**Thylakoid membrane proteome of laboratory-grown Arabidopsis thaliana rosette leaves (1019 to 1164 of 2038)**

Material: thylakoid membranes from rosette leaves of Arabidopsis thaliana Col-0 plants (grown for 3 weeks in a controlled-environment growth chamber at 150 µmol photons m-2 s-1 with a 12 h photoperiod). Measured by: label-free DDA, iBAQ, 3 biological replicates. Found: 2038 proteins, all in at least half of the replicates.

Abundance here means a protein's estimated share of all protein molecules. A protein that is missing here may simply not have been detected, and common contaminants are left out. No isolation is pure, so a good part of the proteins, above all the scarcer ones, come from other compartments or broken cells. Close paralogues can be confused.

FBA8 (Fructose-bisphosphate aldolase 8, cytosolic): 9.3 ppm, annotated in: cytoplasm and cytosol; TMN1 (Transmembrane 9 superfamily member 1): 9.3 ppm, annotated in: endosome membrane and Golgi; EIF2B (Eukaryotic translation initiation factor 2 subunit beta): 9.3 ppm, annotated in: cytoplasm and cytosol; PAP11 (Probable plastid-lipid-associated protein 11, chloroplastic): 9.3 ppm, annotated in: plastid and chloroplast; HCF101 (Fe-S cluster assembly factor HCF101, chloroplastic): 9.2 ppm, annotated in: plastid and chloroplast; HSP70-10 (Heat shock 70 kDa protein 10, mitochondrial): 9.2 ppm, annotated in: mitochondrion; MEE13.8 (P-loop containing nucleoside triphosphate hydrolases superfamily protein): 9.2 ppm; At2g34040 (Apoptosis inhibitory protein 5 (API5)): 9.2 ppm; At1g29470 (Probable methyltransferase PMT24): 9.2 ppm, annotated in: Golgi; RPL5B (Large ribosomal subunit protein uL18y): 9.2 ppm, annotated in: cytoplasm and nucleus; At5g11560 (ER membrane protein complex subunit 1): 9.1 ppm; RS2Z32 (Serine/arginine-rich splicing factor RS2Z32): 9.1 ppm, annotated in: nucleus; FKBP18 (Peptidyl-prolyl cis-trans isomerase FKBP18, chloroplastic): 9.1 ppm, annotated in: plastid and chloroplast; GGAT1 (Glutamate--glyoxylate aminotransferase 1): 9.1 ppm, annotated in: peroxisome; GAPC2/GAPC1 (Glyceraldehyde-3-phosphate dehydrogenase GAPC2, cytosolic): 9.1 ppm, annotated in: cytoplasm and nucleus; FDC2 (Ferredoxin C 2, chloroplastic): 9 ppm, annotated in: plastid and chloroplast; FAP3 (Fatty-acid-binding protein 3, chloroplastic): 9 ppm, annotated in: plastid and chloroplast; At5g27670 (Probable histone H2A.5): 9 ppm, annotated in: nucleus and chromosome; GAD2 (Glutamate decarboxylase 2): 9 ppm; FDH1 (Formate dehydrogenase, chloroplastic/mitochondrial): 9 ppm, annotated in: mitochondrion and plastid; RBCS-1B (Ribulose bisphosphate carboxylase small subunit 1B, chloroplastic): 8.9 ppm, annotated in: plastid and chloroplast.
RTNLB5 (Reticulon-like protein B5): 8.9 ppm, annotated in: endoplasmic reticulum; At5g20060 (Alpha/beta-Hydrolases superfamily protein): 8.9 ppm; TIC100 (Protein TIC 100): 8.9 ppm, annotated in: plastid and chloroplast; CBR1 (NADH--cytochrome b5 reductase 1): 8.8 ppm, annotated in: mitochondrion; At3g23600 (Alpha/beta-Hydrolases superfamily protein): 8.8 ppm; TIM23-2 (Mitochondrial import inner membrane translocase subunit TIM23-2): 8.8 ppm, annotated in: mitochondrion; AATP1 (ADP,ATP carrier protein 1, chloroplastic): 8.8 ppm, annotated in: plastid and chloroplast; At4g31340 (Myosin heavy chain-like protein): 8.8 ppm; At2g19680 (Copia-like retroelement pol polyprotein): 8.8 ppm; RPL13AD (Large ribosomal subunit protein uL13w): 8.8 ppm; At1g32160 (At1g32160/F3C3_6): 8.8 ppm; VHA-d1/VHA-d2 (V-type proton ATPase subunit d1): 8.7 ppm, annotated in: vacuole; UGT79B2/UGT79B3 (UDP-glycosyltransferase 79B2): 8.7 ppm; MAJ23.90 (AT5g10730/MAJ23_90): 8.7 ppm; At5g39570 (Uncharacterized protein At5g39570): 8.7 ppm; PICL (Myosin heavy chain, embryonic smooth protein): 8.7 ppm; CCB2 (Protein COFACTOR ASSEMBLY OF COMPLEX C SUBUNIT B CCB2, chloroplastic): 8.6 ppm, annotated in: plastid and chloroplast; RPL30B (Large ribosomal subunit protein eL30y): 8.6 ppm, seen in 2 of 3; KETCH1 (ARM repeat superfamily protein): 8.6 ppm; WHY1 (Single-stranded DNA-binding protein WHY1, chloroplastic): 8.6 ppm, annotated in: plastid and chloroplast; CSE (Caffeoylshikimate esterase): 8.6 ppm, annotated in: cell membrane.
NMT1 (Phosphoethanolamine N-methyltransferase 1): 8.6 ppm, annotated in: cytoplasm; PLGG1 (Plastidal glycolate/glycerate translocator 1, chloroplastic): 8.6 ppm, annotated in: plastid and chloroplast; GSTU19 (Glutathione S-transferase U19): 8.6 ppm, annotated in: cytoplasm and cytosol; PPDK (Pyruvate, phosphate dikinase 1, chloroplastic): 8.6 ppm, annotated in: plastid and chloroplast; At3g12260 (NADH dehydrogenase [ubiquinone] 1 alpha subcomplex subunit 6): 8.6 ppm, annotated in: mitochondrion; FAD6 (Omega-6 fatty acid desaturase, chloroplastic): 8.6 ppm, annotated in: plastid and chloroplast; At5g08650 (Translation factor GUF1 homolog, chloroplastic): 8.5 ppm, annotated in: plastid and chloroplast; NIA2 (Nitrate reductase [NADH] 2): 8.5 ppm; At5g27290 (Stress regulated protein): 8.5 ppm; PAB4 (Polyadenylate-binding protein 4): 8.5 ppm, annotated in: cytoplasm and nucleus; KDSB (3-deoxy-manno-octulosonate cytidylyltransferase, mitochondrial): 8.5 ppm, annotated in: mitochondrion; ndhT (NAD(P)H-quinone oxidoreductase subunit T, chloroplastic): 8.4 ppm, annotated in: plastid and chloroplast; RPL28 (Large ribosomal subunit protein bL28c): 8.4 ppm, annotated in: plastid and chloroplast; At2g44870 (Expressed protein): 8.4 ppm; PNP1 (Polyribonucleotide nucleotidyltransferase 1, chloroplastic): 8.4 ppm, annotated in: plastid and chloroplast; F18O21_250 (Potassium transporter): 8.4 ppm; VTE4 (Tocopherol O-methyltransferase, chloroplastic): 8.3 ppm, annotated in: plastid and chloroplast; RH47 (DEAD-box ATP-dependent RNA helicase 47, mitochondrial): 8.3 ppm, annotated in: mitochondrion; LSMT-L ([Fructose-bisphosphate aldolase]-lysine N-methyltransferase, chloroplastic): 8.3 ppm, annotated in: plastid and chloroplast; PRXIIB (Peroxiredoxin-2B): 8.3 ppm, annotated in: cytoplasm; EMB2769 (Cwf15 / Cwc15 cell cycle control family protein): 8.2 ppm.
KPNB1 (Importin subunit beta-1): 8.2 ppm, annotated in: cytoplasm and nucleus; RPT2A/RPT2B (26S proteasome regulatory subunit 4 homolog A): 8.2 ppm, annotated in: cytoplasm and p-body; RPN7 (26S proteasome non-ATPase regulatory subunit 6 homolog): 8.2 ppm; GRF8 (14-3-3-like protein G-BOX factor 14 kappa): 8.2 ppm, annotated in: nucleus and cytoplasm; SMD3A/SMD3B/At1g20600 (Small nuclear ribonucleoprotein SmD3a): 8.1 ppm, annotated in: cytoplasm and cytosol; XTH4 (Xyloglucan endotransglucosylase/hydrolase protein 4): 8.1 ppm, annotated in: secreted and cell wall; ATUSP (Adenine nucleotide alpha hydrolases-like superfamily protein): 8.1 ppm; AGM1 (Arabinogalactan O-methyltransferase 1): 8.1 ppm, annotated in: Golgi; CAP1 (Cyclase-associated protein 1): 8.1 ppm; SDH1-1 (Succinate dehydrogenase [ubiquinone] flavoprotein subunit 1, mitochondrial): 8.1 ppm, annotated in: mitochondrion; KAB1 (Probable voltage-gated potassium channel subunit beta): 8 ppm; ABCG36/ABCG35 (ABC transporter G family member 36): 8 ppm, annotated in: cell membrane and Golgi; RPL28C (Large ribosomal subunit protein eL28y): 8 ppm; SMT1 (Cycloartenol-C-24-methyltransferase): 7.9 ppm; CYP97A3 (Protein LUTEIN DEFICIENT 5, chloroplastic): 7.9 ppm, annotated in: plastid and chloroplast; TIF3E1 (Eukaryotic translation initiation factor 3 subunit E): 7.9 ppm, annotated in: cytoplasm and nucleus; PP2AA2 (Serine/threonine-protein phosphatase 2A 65 kDa regulatory subunit A beta isoform): 7.8 ppm, annotated in: cytoplasm and cytosol; IJ (Protein Iojap, chloroplastic): 7.8 ppm, annotated in: plastid and chloroplast; PXG3 (Probable peroxygenase 3): 7.8 ppm, annotated in: microsome membrane and plastid; ANN4 (Annexin D4): 7.8 ppm; MLBP1 (Polyketide cyclase / dehydrase and lipid transport protein): 7.7 ppm.
At1g28140 (F3H9.20 protein): 7.7 ppm; At3g15980 (Coatomer subunit beta'-3): 7.7 ppm, annotated in: cytoplasm and Golgi; LPD2/LPD1 (Dihydrolipoyl dehydrogenase 2, chloroplastic): 7.7 ppm, annotated in: plastid and chloroplast; At2g43630 (Nucleusenvelope protein): 7.7 ppm; ERDJ3B (DnaJ protein ERDJ3B): 7.7 ppm, annotated in: endoplasmic reticulum; HPAT1 (Hydroxyproline O-arabinosyltransferase 1): 7.7 ppm, annotated in: Golgi; RHM1 (Trifunctional UDP-glucose 4,6-dehydratase/UDP-4-keto-6-deoxy-D-glucose 3,5-epimerase/UDP-4-keto-L-rhamnose-reductase RHM1): 7.7 ppm, annotated in: cytoplasm and cytosol; CCH (Copper transport protein CCH): 7.6 ppm; PHOS32 (Universal stress protein PHOS32): 7.6 ppm, annotated in: plastid and chloroplast; SH3P2 (SH3 domain-containing protein 2): 7.6 ppm, annotated in: cytoplasm and cytoplasmic vesicle; CRT1 (Calreticulin-1): 7.6 ppm, annotated in: endoplasmic reticulum; At4g39150 (AT4g39150/T22F8_50): 7.6 ppm; ATS3B (Embryo-specific protein ATS3B): 7.6 ppm, seen in 2 of 3, annotated in: secreted; CRR41 (Protein CHLORORESPIRATORY REDUCTION 41, chloroplastic): 7.6 ppm, annotated in: plastid and chloroplast; UP3 (Stress-response A/B barrel domain-containing protein UP3): 7.6 ppm, annotated in: peroxisome; RBP45B (Polyadenylate-binding protein RBP45B): 7.6 ppm, annotated in: nucleus; CYP21-4 (Peptidyl-prolyl cis-trans isomerase CYP21-4): 7.6 ppm, annotated in: membrane; ABC1K8 (Protein ACTIVITY OF BC1 COMPLEX KINASE 8, chloroplastic): 7.5 ppm, annotated in: plastid and chloroplast; ACR11 (ACT domain-containing protein ACR11): 7.5 ppm, annotated in: plastid and chloroplast; LACS9 (Long chain acyl-CoA synthetase 9, chloroplastic): 7.5 ppm, annotated in: plastid and chloroplast; PHB2 (Prohibitin-2, mitochondrial): 7.5 ppm, annotated in: mitochondrion.
rpoC2 (DNA-directed RNA polymerase subunit beta''): 7.5 ppm, annotated in: plastid and chloroplast; DCD (Bifunctional D-cysteine desulfhydrase/1-aminocyclopropane-1-carboxylate deaminase, mitochondrial): 7.5 ppm, annotated in: mitochondrion; At2g17340 (Damage-control phosphatase At2g17340): 7.4 ppm; UBP1B/UBP1A/UBP1C (Oligouridylate-binding protein 1B): 7.4 ppm, annotated in: nucleus; rpoC1 (DNA-directed RNA polymerase subunit beta'): 7.4 ppm, annotated in: plastid and chloroplast; PSB27-2 (Photosystem II D1 precursor processing protein PSB27-H2, chloroplastic): 7.3 ppm, annotated in: plastid and chloroplast; CP31B (RNA-binding protein CP31B, chloroplastic): 7.3 ppm, annotated in: plastid and chloroplast; IBI1 (Aspartate--tRNA ligase 2, cytoplasmic): 7.3 ppm, annotated in: cytoplasm and cytosol; FLN2 (Fructokinase-like 2, chloroplastic): 7.2 ppm, annotated in: plastid and chloroplast; RIDA (Reactive Intermediate Deaminase A, chloroplastic): 7.2 ppm, annotated in: plastid and chloroplast; PURA1 (Transcription factor Pur-alpha 1): 7.2 ppm, annotated in: nucleus; TUBB6 (Tubulin beta-6 chain): 7.2 ppm, annotated in: cytoplasm and cytoskeleton; F14P3.15 (Eukaryotic translation initiation factor 3 subunit M): 7.2 ppm; At1g02150 (Pentatricopeptide repeat-containing protein At1g02150): 7.2 ppm; EIF(ISO)4G1 (Eukaryotic translation initiation factor isoform 4G-1): 7.2 ppm; At3g03100 (Probable NADH dehydrogenase [ubiquinone] 1 alpha subcomplex subunit 12): 7.2 ppm, annotated in: mitochondrion; UGT78D1 (Flavonol-3-O-rhamnosyltransferase): 7.1 ppm; NAGK (Acetylglutamate kinase, chloroplastic): 7.1 ppm, annotated in: plastid and chloroplast; LEC (Lectin-like protein LEC): 7.1 ppm, annotated in: secreted and extracellular space; TIC214 (Protein TIC 214): 7.1 ppm, annotated in: plastid and chloroplast; EMB2004 (RNI-like superfamily protein): 7.1 ppm.
At4g12590 (ER membrane protein complex subunit 3): 7.1 ppm; TIC56 (Protein TIC 56, chloroplastic): 7 ppm, annotated in: plastid and chloroplast; GAMMACA1 (Gamma carbonic anhydrase 1, mitochondrial): 7 ppm, seen in 2 of 3, annotated in: mitochondrion; At1g17220 (Translation initiation factor IF-2, chloroplastic): 7 ppm, annotated in: plastid and chloroplast; ECA4 (Calcium-transporting ATPase 4, endoplasmic reticulum-type): 7 ppm, annotated in: membrane; CYP84A1 (Cytochrome P450 84A1): 7 ppm, annotated in: membrane; PDIL1-4 (Protein disulfide isomerase-like 1-4): 7 ppm, annotated in: endoplasmic reticulum and Golgi; RHD3 (Protein ROOT HAIR DEFECTIVE 3): 7 ppm, annotated in: endoplasmic reticulum and Golgi; CYP97B3 (Cytochrome P450 97B3, chloroplastic): 7 ppm, annotated in: plastid and chloroplast; HAT (Zinc finger BED domain-containing protein DAYSLEEPER): 7 ppm, annotated in: nucleus; At5g06290 (2-Cys peroxiredoxin BAS1-like, chloroplastic): 7 ppm, annotated in: plastid and chloroplast; PRP19B (Pre-mRNA-processing factor 19 homolog 2): 7 ppm, annotated in: nucleus; RRA3 (Arabinosyltransferase RRA3): 6.9 ppm, annotated in: Golgi; CAO (Signal recognition particle 43 kDa protein, chloroplastic): 6.9 ppm, annotated in: plastid and chloroplast; At3g28220 (AT3g28220/T19D11_3): 6.9 ppm; At4g18740 (Rho termination factor): 6.9 ppm; CYP706A6 (At4g12320): 6.9 ppm; LETM2 (Mitochondrial proton/calcium exchanger protein): 6.8 ppm; At2g25830 (Probable transcriptional regulatory protein At2g25830): 6.8 ppm; DEGP5 (Protease Do-like 5, chloroplastic): 6.8 ppm, annotated in: plastid and chloroplast.